Title: flgK Flagellar hook-associated protein FlgK, Pseudomonas putida

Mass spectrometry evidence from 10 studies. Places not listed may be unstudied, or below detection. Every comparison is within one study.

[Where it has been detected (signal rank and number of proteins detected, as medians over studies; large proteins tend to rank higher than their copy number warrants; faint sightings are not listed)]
• cultured cells [#1200 of 1900 (9 studies, middle half 890 to 1200)]

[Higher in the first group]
• evolved strain LSM1 vs parental strain JE3692, both in high sugar mixture medium, in cells of engineered Pseudomonas putida KT2440 strains: 2.9-fold (n=4)
• 1 g/L isoprenol vs glucose, in Pseudomonas putida KT2440 wild-type cells carrying plasmid pTE518: 2.4-fold (n=2)
• 48 h vs 8 h in deepwell plates, in Pseudomonas putida KT2440 engineered strain 2595: 3.2-fold (n=3)

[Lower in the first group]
• fleQ deletion vs parent strain, in engineered Pseudomonas putida KT2440 strain 2162 cells: quantified only in parent 2162 (n=4)
• gacA deletion vs parent strain, in engineered Pseudomonas putida KT2440 strain 2162 cells: quantified only in parent 2162 (n=4)
• isoprenol vs no isoprenol, in Pseudomonas putida KT2440 strain HGL0500 cultured in M9 glucose medium: 9.9-fold (n=3)
• 1 g/L isoprenol vs no isoprenol, in Pseudomonas putida KT2440 carrying an empty vector: 15-fold (n=4)

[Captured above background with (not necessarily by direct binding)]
• PQQ2 probe vs native PQQ, in Pseudomonas putida KT2440 cells labeled in situ and enriched on streptavidin: quantified only in PQQ2 probe (n=4)
• PQQ4 probe vs native PQQ, in Pseudomonas putida KT2440 cells labeled in situ and enriched on streptavidin: quantified only in PQQ4 probe (n=4)
• PQQ6 probe vs native PQQ, in Pseudomonas putida KT2440 cells labeled in situ and enriched on streptavidin: quantified only in PQQ6 probe (n=4)